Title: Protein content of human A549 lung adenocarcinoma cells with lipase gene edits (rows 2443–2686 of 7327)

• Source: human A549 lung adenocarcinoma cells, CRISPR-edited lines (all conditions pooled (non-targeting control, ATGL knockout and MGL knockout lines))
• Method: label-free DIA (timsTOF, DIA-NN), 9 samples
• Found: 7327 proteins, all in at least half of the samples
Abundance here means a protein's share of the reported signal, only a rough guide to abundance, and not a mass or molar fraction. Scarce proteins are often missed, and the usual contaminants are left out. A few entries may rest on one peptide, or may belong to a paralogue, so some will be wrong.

• GTPase-activating protein and VPS9 domain-containing protein 1 (GAPVD1) [Q14C86]; 56 ppm
• Transmembrane protein 70, mitochondrial (TMEM70) [Q9BUB7]; 56 ppm
• Leucine zipper protein 1 (LUZP1) [Q86V48]; 56 ppm
• N-acetyl-D-glucosamine kinase (NAGK) [Q9UJ70]; 56 ppm
• Nucleoporin NUP188 (NUP188) [Q5SRE5]; 56 ppm
• Golgi membrane protein 1 (GOLM1) [Q8NBJ4]; 56 ppm
• Translocation protein SEC63 homolog (SEC63) [Q9UGP8]; 56 ppm
• Protein CutA (CUTA) [O60888]; 56 ppm, seen in 7 of 9
• EH domain-containing protein 3 (EHD3) [Q9NZN3]; 56 ppm
• Lysosomal alpha-glucosidase (GAA) [P10253]; 56 ppm
• Fragile X messenger ribonucleoprotein 1 (FMR1) [Q06787]; 56 ppm
• Inositol-tetrakisphosphate 1-kinase (ITPK1) [Q13572]; 56 ppm
• Monocarboxylate transporter 1 (SLC16A1) [P53985]; 56 ppm
• Nucleoporin p54 (NUP54) [Q7Z3B4]; 56 ppm
• ATP-dependent 6-phosphofructokinase, muscle type (PFKM) [P08237]; 56 ppm
• Synemin (SYNM) [O15061]; 55 ppm
• Lysosomal acid glucosylceramidase (GBA1) [P04062]; 55 ppm
• NADH-ubiquinone oxidoreductase chain 3 (MT-ND3) [P03897]; 55 ppm
• Zinc finger protein ubi-d4 (DPF2) [Q92785]; 55 ppm
• Double-strand-break repair protein rad21 homolog (RAD21) [O60216]; 55 ppm
• E3 ubiquitin-protein ligase ZNF598 (ZNF598) [Q86UK7]; 55 ppm
• Cytochrome P450 4F11 (CYP4F11) [Q9HBI6]; 55 ppm
• Exocyst complex component 5 (EXOC5) [O00471]; 55 ppm
• Microtubule-actin cross-linking factor 1, isoforms 1/2/3/4/5 (MACF1) [Q9UPN3]; 55 ppm
• DNA repair protein XRCC1 (XRCC1) [P18887]; 55 ppm
• CDP-diacylglycerol--inositol 3-phosphatidyltransferase (CDIPT) [O14735]; 55 ppm
• Large ribosomal subunit protein uL2m (MRPL2) [Q5T653]; 55 ppm
• Integrator complex assembly factor BRAT1 (BRAT1) [Q6PJG6]; 55 ppm
• AP-3 complex subunit delta-1 (AP3D1) [O14617]; 55 ppm
• Splicing factor 3B subunit 6 (SF3B6) [Q9Y3B4]; 55 ppm
• AMP deaminase 2 (AMPD2) [Q01433]; 55 ppm
• Porimin (TMEM123) [Q8N131]; 55 ppm
• RNA-binding protein 25 (RBM25) [P49756]; 55 ppm
• Calcineurin B homologous protein 3 (TESC) [Q96BS2]; 55 ppm
• DNA-directed RNA polymerases I and III subunit RPAC1 (POLR1C) [O15160]; 55 ppm
• Telomerase RNA component interacting RNase (TRIR) [Q9BQ61]; 55 ppm
• Dual specificity mitogen-activated protein kinase kinase 6 (MAP2K6) [P52564]; 55 ppm
• Retinol dehydrogenase 14 (RDH14) [Q9HBH5]; 55 ppm
• 1,4-alpha-glucan-branching enzyme (GBE1) [Q04446]; 55 ppm
• Selenoprotein S (SELENOS) [Q9BQE4]; 55 ppm
• Transforming acidic coiled-coil-containing protein 3 (TACC3) [Q9Y6A5]; 55 ppm
• CCR4-NOT transcription complex subunit 3 (CNOT3) [O75175]; 55 ppm
• Mitochondrial import inner membrane translocase subunit Tim21 (TIMM21) [Q9BVV7]; 55 ppm
• Gamma-soluble NSF attachment protein (NAPG) [Q99747]; 55 ppm
• Endophilin-B2 (SH3GLB2) [Q9NR46]; 55 ppm
• Microtubule-associated protein RP/EB family member 3 (MAPRE3) [Q9UPY8]; 54 ppm
• Exosome complex component RRP40 (EXOSC3) [Q9NQT5]; 54 ppm
• Nucleoporin SEH1 (SEH1L) [Q96EE3]; 54 ppm
• Transforming acidic coiled-coil-containing protein 2 (TACC2) [O95359]; 54 ppm
• Secretory carrier-associated membrane protein 4 (SCAMP4) [Q969E2]; 54 ppm
• Rho GTPase-activating protein 18 (ARHGAP18) [Q8N392]; 54 ppm
• Dual specificity mitogen-activated protein kinase kinase 4 (MAP2K4) [P45985]; 54 ppm
• Very-long-chain enoyl-CoA reductase (TECR) [Q9NZ01]; 54 ppm
• CD9 antigen (CD9) [P21926]; 54 ppm
• FUN14 domain-containing protein 2 (FUNDC2) [Q9BWH2]; 54 ppm
• Neurabin-2 (PPP1R9B) [Q96SB3]; 54 ppm
• FAST kinase domain-containing protein 5, mitochondrial (FASTKD5) [Q7L8L6]; 54 ppm
• Large ribosomal subunit protein uL14m (MRPL14) [Q6P1L8]; 54 ppm
• EH domain-binding protein 1-like protein 1 (EHBP1L1) [Q8N3D4]; 54 ppm
• La-related protein 7 (LARP7) [Q4G0J3]; 54 ppm
• Equilibrative nucleoside transporter 1 (SLC29A1) [Q99808]; 54 ppm
• Receptor-type tyrosine-protein phosphatase S (PTPRS) [Q13332]; 54 ppm, seen in 7 of 9
• Nuclear pore complex protein Nup50 (NUP50) [Q9UKX7]; 54 ppm
• Dynactin subunit 4 (DCTN4) [Q9UJW0]; 54 ppm
• E3 ubiquitin-protein ligase NEDD4 (NEDD4) [P46934]; 54 ppm
• Leucyl-cystinyl aminopeptidase (LNPEP) [Q9UIQ6]; 54 ppm
• COP9 signalosome complex subunit 2 (COPS2) [P61201]; 54 ppm
• Pre-mRNA-splicing factor ATP-dependent RNA helicase DHX16 (DHX16) [O60231]; 54 ppm
• Deaminated glutathione amidase (NIT1) [Q86X76]; 54 ppm
• DNA primase small subunit (PRIM1) [P49642]; 54 ppm
• Retinol dehydrogenase 10 (RDH10) [Q8IZV5]; 54 ppm
• Ribosomal oxygenase 1 (RIOX1) [Q9H6W3]; 54 ppm
• rRNA-processing protein FCF1 homolog (FCF1) [Q9Y324]; 54 ppm
• PHD finger protein 6 (PHF6) [Q8IWS0]; 54 ppm
• Tubulin polymerization-promoting protein family member 3 (TPPP3) [Q9BW30]; 53 ppm
• Vacuolar protein sorting-associated protein 28 homolog (VPS28) [Q9UK41]; 53 ppm
• Golgin subfamily A member 4 (GOLGA4) [Q13439]; 53 ppm
• Mitochondrial glutamate carrier 1 (SLC25A22) [Q9H936]; 53 ppm
• Peptidyl-prolyl cis-trans isomerase FKBP5 (FKBP5) [Q13451]; 53 ppm
• Midasin (MDN1) [Q9NU22]; 53 ppm
• Chromosome-associated kinesin KIF4A (KIF4A) [O95239]; 53 ppm
• Protein MAK16 homolog (MAK16) [Q9BXY0]; 53 ppm
• Leucine--tRNA ligase, mitochondrial (LARS2) [Q15031]; 53 ppm
• Mothers against decapentaplegic homolog 4 (SMAD4) [Q13485]; 53 ppm
• Serine/threonine-protein phosphatase 2A 56 kDa regulatory subunit delta isoform (PPP2R5D) [Q14738]; 53 ppm
• Small ribosomal subunit protein uS5m (MRPS5) [P82675]; 53 ppm
• AP-1 complex subunit sigma-1A (AP1S1) [P61966]; 53 ppm
• Ubiquitin-associated protein 2 (UBAP2) [Q5T6F2]; 53 ppm
• Dynein axonemal assembly factor 10 (DNAAF10) [Q96MX6]; 53 ppm
• DNA-directed RNA polymerase I subunit RPA49 (POLR1E) [Q9GZS1]; 53 ppm
• Testis-expressed protein 10 (TEX10) [Q9NXF1]; 53 ppm
• Deoxynucleotidyltransferase terminal-interacting protein 2 (DNTTIP2) [Q5QJE6]; 53 ppm
• Small ribosomal subunit protein uS10m (MRPS10) [P82664]; 53 ppm
• Dual specificity mitogen-activated protein kinase kinase 3 (MAP2K3) [P46734]; 53 ppm
• Regulation of nuclear pre-mRNA domain-containing protein 1A (RPRD1A) [Q96P16]; 53 ppm
• FAST kinase domain-containing protein 2, mitochondrial (FASTKD2) [Q9NYY8]; 53 ppm
• U3 small nucleolar RNA-associated protein 4 homolog (UTP4) [Q969X6]; 53 ppm
• TNF receptor-associated factor 2 (TRAF2) [Q12933]; 53 ppm
• Pseudouridylate synthase 1 homolog (PUS1) [Q9Y606]; 52 ppm
• Cell surface hyaluronidase CEMIP2 (CEMIP2) [Q9UHN6]; 52 ppm
• Ribosomal RNA-processing protein 8 (RRP8) [O43159]; 52 ppm
• 2-hydroxyacyl-CoA lyase 2 (ILVBL) [A1L0T0]; 52 ppm, seen in 8 of 9
• A-kinase anchor protein 13 (AKAP13) [Q12802]; 52 ppm
• PAT complex subunit CCDC47 (CCDC47) [Q96A33]; 52 ppm
• DNA-directed RNA polymerases I, II, and III subunit RPABC5 (POLR2L) [P62875]; 52 ppm
• TOX high mobility group box family member 4 (TOX4) [O94842]; 52 ppm
• Translation initiation factor eIF2B subunit beta (EIF2B2) [P49770]; 52 ppm
• Mapk-regulated corepressor-interacting protein 1 (MCRIP1) [C9JLW8]; 52 ppm
• RNA-binding protein 34 (RBM34) [P42696]; 52 ppm
• DDB1- and CUL4-associated factor 13 (DCAF13) [Q9NV06]; 52 ppm
• Alpha-actinin-2 (ACTN2) [P35609]; 52 ppm
• Microtubule cross-linking factor 1 (MTCL1) [Q9Y4B5]; 52 ppm
• NAD-dependent protein deacylase sirtuin-5, mitochondrial (SIRT5) [Q9NXA8]; 52 ppm
• UDP-N-acetylglucosamine--dolichyl-phosphate N-acetylglucosaminephosphotransferase (DPAGT1) [Q9H3H5]; 52 ppm, seen in 8 of 9
• Mitochondrial disaggregase (CLPB) [Q9H078]; 52 ppm
• Thioredoxin domain-containing protein 9 (TXNDC9) [O14530]; 52 ppm
• Guanine nucleotide-binding protein-like 1 (GNL1) [P36915]; 52 ppm
• Tether containing UBX domain for GLUT4 (ASPSCR1) [Q9BZE9]; 52 ppm
• Rac GTPase-activating protein 1 (RACGAP1) [Q9H0H5]; 52 ppm
• mRNA export factor RAE1 (RAE1) [P78406]; 52 ppm
• 5-cytosine rRNA methyltransferase NSUN4 (NSUN4) [Q96CB9]; 52 ppm
• AP-3 complex subunit mu-1 (AP3M1) [Q9Y2T2]; 52 ppm
• Terminal uridylyltransferase 7 (TUT7) [Q5VYS8]; 52 ppm
• Dimethyladenosine transferase 2, mitochondrial (TFB2M) [Q9H5Q4]; 52 ppm
• SWI/SNF-related matrix-associated actin-dependent regulator of chromatin subfamily A member 2 (SMARCA2) [P51531]; 52 ppm
• Double-strand break repair protein MRE11 (MRE11) [P49959]; 52 ppm
• Sodium/potassium-transporting ATPase subunit beta-3 (ATP1B3) [P54709]; 52 ppm, seen in 8 of 9
• Golgin subfamily A member 3 (GOLGA3) [Q08378]; 52 ppm
• Protein OS-9 (OS9) [Q13438]; 52 ppm
• Acyl-protein thioesterase 2 (LYPLA2) [O95372]; 52 ppm
• Metaxin-2 (MTX2) [O75431]; 51 ppm
• Chromosome alignment-maintaining phosphoprotein 1 (CHAMP1) [Q96JM3]; 51 ppm
• RAC-beta serine/threonine-protein kinase (AKT2) [P31751]; 51 ppm
• Pyruvate dehydrogenase protein X component, mitochondrial (PDHX) [O00330]; 51 ppm
• Peroxisomal trans-2-enoyl-CoA reductase (PECR) [Q9BY49]; 51 ppm
• Ribonucleoside-diphosphate reductase subunit M2 B (RRM2B) [Q7LG56]; 51 ppm
• Next to BRCA1 gene 1 protein (NBR1) [Q14596]; 51 ppm
• Mitochondrial import inner membrane translocase subunit Tim23 (TIMM23) [O14925]; 51 ppm
• NADH dehydrogenase [ubiquinone] iron-sulfur protein 7, mitochondrial (NDUFS7) [O75251]; 51 ppm
• Actin nucleation-promoting factor WASL (WASL) [O00401]; 51 ppm
• Alpha- and gamma-adaptin-binding protein p34 (AAGAB) [Q6PD74]; 51 ppm
• CLIP-associating protein 2 (CLASP2) [O75122]; 51 ppm
• Nitric oxide synthase-interacting protein (NOSIP) [Q9Y314]; 51 ppm
• RING finger protein 214 (RNF214) [Q8ND24]; 51 ppm
• Protein NOXP20 (FAM114A1) [Q8IWE2]; 51 ppm
• Histone deacetylase 2 (HDAC2) [Q92769]; 51 ppm
• Aflatoxin B1 aldehyde reductase member 2 (AKR7A2) [O43488]; 51 ppm
• Bromodomain-containing protein 4 (BRD4) [O60885]; 51 ppm
• ATP synthase F(0) complex subunit a (MT-ATP6) [P00846]; 51 ppm, seen in 7 of 9
• Small ribosomal subunit protein mS34 (MRPS34) [P82930]; 51 ppm
• Arylsulfatase L (ARSL) [P51690]; 51 ppm
• Trafficking protein particle complex subunit 5 (TRAPPC5) [Q8IUR0]; 51 ppm, seen in 8 of 9
• Atypical kinase COQ8B, mitochondrial (COQ8B) [Q96D53]; 51 ppm
• Thrombospondin type-1 domain-containing protein 4 (THSD4) [Q6ZMP0]; 51 ppm
• Ribosome quality control complex subunit NEMF (NEMF) [O60524]; 51 ppm
• U3 small nucleolar ribonucleoprotein protein IMP3 (IMP3) [Q9NV31]; 51 ppm, seen in 8 of 9
• Mitogen-activated protein kinase 3 (MAPK3) [P27361]; 51 ppm
• Guanidino acid hydrolase, mitochondrial (AGMAT) [Q9BSE5]; 51 ppm
• Transcription elongation factor SPT6 (SUPT6H) [Q7KZ85]; 51 ppm
• CCA tRNA nucleotidyltransferase 1, mitochondrial (TRNT1) [Q96Q11]; 51 ppm
• N-acetylgalactosaminyltransferase 7 (GALNT7) [Q86SF2]; 51 ppm
• GSK3B-interacting protein (GSKIP) [Q9P0R6]; 51 ppm
• Surfeit locus protein 6 (SURF6) [O75683]; 51 ppm
• Cullin-1 (CUL1) [Q13616]; 51 ppm
• Importin subunit alpha-5 (KPNA1) [P52294]; 51 ppm
• Serine/threonine-protein phosphatase 2A regulatory subunit B'' subunit gamma (PPP2R3C) [Q969Q6]; 51 ppm, seen in 8 of 9
• Adenosine deaminase (ADA) [P00813]; 51 ppm
• UPF0598 protein C8orf82 (C8orf82) [Q6P1X6]; 51 ppm
• ATP-dependent RNA helicase DDX3Y (DDX3Y) [O15523]; 51 ppm
• Protein CIP2A (CIP2A) [Q8TCG1]; 51 ppm
• Serine/threonine-protein phosphatase 6 regulatory subunit 3 (PPP6R3) [Q5H9R7]; 51 ppm
• 12S rRNA N(4)-cytidine methyltransferase METTL15 (METTL15) [A6NJ78]; 51 ppm
• MAP kinase-activated protein kinase 5 (MAPKAPK5) [Q8IW41]; 51 ppm
• Phospholipid hydroperoxide glutathione peroxidase GPX4 (GPX4) [P36969]; 51 ppm
• Polymerase delta-interacting protein 2 (POLDIP2) [Q9Y2S7]; 50 ppm
• Tubulin-specific chaperone E (TBCE) [Q15813]; 50 ppm
• Four and a half LIM domains protein 1 (FHL1) [Q13642]; 50 ppm
• Leucine-rich repeat flightless-interacting protein 2 (LRRFIP2) [Q9Y608]; 50 ppm
• NADH dehydrogenase [ubiquinone] 1 beta subcomplex subunit 9 (NDUFB9) [Q9Y6M9]; 50 ppm
• Collagen alpha-1(XVIII) chain (COL18A1) [P39060]; 50 ppm
• Gasdermin-E (GSDME) [O60443]; 50 ppm
• Exosome complex component RRP42 (EXOSC7) [Q15024]; 50 ppm, seen in 8 of 9
• Autophagy-related protein 16-1 (ATG16L1) [Q676U5]; 50 ppm
• Triple functional domain protein (TRIO) [O75962]; 50 ppm
• Histone-arginine methyltransferase CARM1 (CARM1) [Q86X55]; 50 ppm
• Isochorismatase domain-containing protein 2 (ISOC2) [Q96AB3]; 50 ppm, seen in 8 of 9
• Tubulin-specific chaperone C (TBCC) [Q15814]; 50 ppm
• Vacuolar-sorting protein SNF8 (SNF8) [Q96H20]; 50 ppm
• Large ribosomal subunit protein mL46 (MRPL46) [Q9H2W6]; 50 ppm
• Mitotic-spindle organizing protein 2B (MZT2B/MZT2A) [Q6NZ67]; 50 ppm
• Exocyst complex component 7 (EXOC7) [Q9UPT5]; 50 ppm
• Tumor protein p53-inducible protein 11 (TP53I11) [O14683]; 50 ppm
• Protein PAXX (PAXX) [Q9BUH6]; 50 ppm
• Lanosterol 14-alpha demethylase (CYP51A1) [Q16850]; 50 ppm
• Transcriptional repressor protein YY1 (YY1) [P25490]; 50 ppm
• Acyl-CoA 6-desaturase (FADS2) [O95864]; 50 ppm
• Protein RER1 (RER1) [O15258]; 50 ppm
• Eukaryotic peptide chain release factor GTP-binding subunit ERF3B (GSPT2) [Q8IYD1]; 50 ppm
• Protein phosphatase 1 regulatory subunit 14A (PPP1R14A) [Q96A00]; 50 ppm
• DNA polymerase alpha subunit B (POLA2) [Q14181]; 50 ppm
• Protein mono-ADP-ribosyltransferase PARP4 (PARP4) [Q9UKK3]; 50 ppm
• Delta-1-pyrroline-5-carboxylate dehydrogenase, mitochondrial (ALDH4A1) [P30038]; 50 ppm
• Mitochondrial fission factor (MFF) [Q9GZY8]; 50 ppm
• MKI67 FHA domain-interacting nucleolar phosphoprotein (NIFK) [Q9BYG3]; 50 ppm
• E3 ubiquitin-protein ligase UHRF1 (UHRF1) [Q96T88]; 50 ppm
• Nuclear cap-binding protein subunit 3 (NCBP3) [Q53F19]; 50 ppm
• Mitochondrial import inner membrane translocase subunit Tim9 (TIMM9) [Q9Y5J7]; 50 ppm, seen in 8 of 9
• Tubulin gamma-1 chain (TUBG1) [P23258]; 50 ppm
• C-myc promoter-binding protein (DENND4A) [Q7Z401]; 50 ppm
• NADH dehydrogenase [ubiquinone] 1 beta subcomplex subunit 7 (NDUFB7) [P17568]; 50 ppm
• Nucleolar protein 10 (NOL10) [Q9BSC4]; 49 ppm
• 28S rRNA (cytosine-C(5))-methyltransferase (NSUN5) [Q96P11]; 49 ppm
• Queuine tRNA-ribosyltransferase catalytic subunit 1 (QTRT1) [Q9BXR0]; 49 ppm
• Ras-related protein Rab-9A (RAB9A) [P51151]; 49 ppm
• RNA helicase aquarius (AQR) [O60306]; 49 ppm
• Early endosome antigen 1 (EEA1) [Q15075]; 49 ppm
• DNA-directed RNA polymerase I subunit RPA2 (POLR1B) [Q9H9Y6]; 49 ppm
• Ubiquitin-associated protein 1 (UBAP1) [Q9NZ09]; 49 ppm, seen in 8 of 9
• Importin subunit alpha-4 (KPNA3) [O00505]; 49 ppm, seen in 8 of 9
• Huntingtin-interacting protein 1 (HIP1) [O00291]; 49 ppm
• Cytosolic iron-sulfur assembly component 3 (CIAO3) [Q9H6Q4]; 49 ppm
• Protein ZNRD2 (ZNRD2) [O60232]; 49 ppm
• Origin recognition complex subunit 2 (ORC2) [Q13416]; 49 ppm
• Leucine zipper transcription factor-like protein 1 (LZTFL1) [Q9NQ48]; 49 ppm
• tRNA (adenine(58)-N(1))-methyltransferase catalytic subunit TRMT61A (TRMT61A) [Q96FX7]; 49 ppm
• Acylphosphatase-1 (ACYP1) [P07311]; 49 ppm
• Phosphoacetylglucosamine mutase (PGM3) [O95394]; 49 ppm
• Lysophosphatidylserine lipase ABHD12 (ABHD12) [Q8N2K0]; 49 ppm
• Chromodomain-helicase-DNA-binding protein 1-like (CHD1L) [Q86WJ1]; 49 ppm
• Endophilin-B1 (SH3GLB1) [Q9Y371]; 49 ppm
• Deubiquitinase OTUD6B (OTUD6B) [Q8N6M0]; 49 ppm
• Alpha-internexin (INA) [Q16352]; 49 ppm
• GMP reductase 2 (GMPR2) [Q9P2T1]; 49 ppm
• Translation initiation factor eIF2B subunit delta (EIF2B4) [Q9UI10]; 49 ppm
• Fibroblast growth factor 2 (FGF2) [P09038]; 49 ppm
• Golgi integral membrane protein 4 (GOLIM4) [O00461]; 49 ppm
• Nucleoside diphosphate kinase 3 (NME3) [Q13232]; 49 ppm
• Peptidyl-prolyl cis-trans isomerase NIMA-interacting 1 (PIN1) [Q13526]; 49 ppm
• CCR4-NOT transcription complex subunit 10 (CNOT10) [Q9H9A5]; 49 ppm
• Microfibrillar-associated protein 1 (MFAP1) [P55081]; 49 ppm
• Torsin-1A (TOR1A) [O14656]; 49 ppm
• THO complex subunit 5 (THOC5) [Q13769]; 49 ppm
• Bystin (BYSL) [Q13895]; 49 ppm
• Heterogeneous nuclear ribonucleoprotein L-like (HNRNPLL) [Q8WVV9]; 49 ppm